**Rattus norvegicus Arhgap45 (Rho GTPase activating protein 45) [A0A8I5ZKS6]**

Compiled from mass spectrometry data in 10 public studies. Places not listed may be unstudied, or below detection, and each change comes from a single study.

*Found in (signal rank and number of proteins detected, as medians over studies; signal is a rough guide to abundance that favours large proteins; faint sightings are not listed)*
  thymus — #590 of 3800 (1 study)
  NR8383 cells — #1000 of 6000 (1 study)
  blood — #550 of 1400 (1 study)
  glomerulus — #3000 of 6200 (1 study)

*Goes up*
  right cerebral cortex of adult rats | MCAO with 7 days reperfusion vs sham | 2.8-fold (n=4)
  right cerebral cortex of adult rats | MCAO with 14 days reperfusion vs sham | 2.1-fold (n=4)
  hippocampus of young (1.5-month-old) male rats | NHE6 knockout vs wild type | 1.4-fold (n=7)
  hippocampus of 8.5-month-old male rats | NHE6 knockout vs wild type | 1.4-fold (n=7)
  lung tissue of rats | 3 h after oleic acid vs before treatment | 1.5-fold (n=3)

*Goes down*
  angiotumoroids of primary rat breast tumor cells co-cultured with adipose-derived microvascular fragments in low-attachment culture vs spheroids of rat adipose-derived microvascular fragments grown in low-attachment culture | angiotumoroid (tumor cells plus microvascular fragments) vs microvascular fragment spheroid | quantified only in MVF spheroid (n=4)

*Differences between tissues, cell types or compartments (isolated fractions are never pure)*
  femoral bone tissue of rats | defect callus with scaffold vs contralateral bone, diabetic rats, 21 days | 1.8-fold lower (n=4)
  Rattus norvegicus | tubules vs glomeruli, after ex vivo perifusion | 66-fold lower (n=3)

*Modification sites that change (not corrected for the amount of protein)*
  S23 phosphorylation (D4AAI2): kidney of Wistar rats | cyclosporine A (3 days) vs saline vehicle | 1.5-fold higher (n=4)